## F1PNJ5 ZnF_CDGSH domain-containing protein in Canis lupus

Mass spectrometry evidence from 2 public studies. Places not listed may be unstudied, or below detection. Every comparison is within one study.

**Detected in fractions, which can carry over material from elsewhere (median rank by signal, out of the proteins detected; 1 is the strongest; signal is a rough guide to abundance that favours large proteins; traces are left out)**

- distal colon, mucus: rank 620 of 3600 (1 study)
- jejunum, mucus: rank 940 of 3500 (1 study)
- duodenum, mucus: rank 990 of 3300 (1 study)

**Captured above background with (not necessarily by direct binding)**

- anti-GFP pull-downs from MDCK-C7 cells expressing tagged human claudins or GFP; claudin 15 pull-down vs GFP alone: 2.8x (n=4)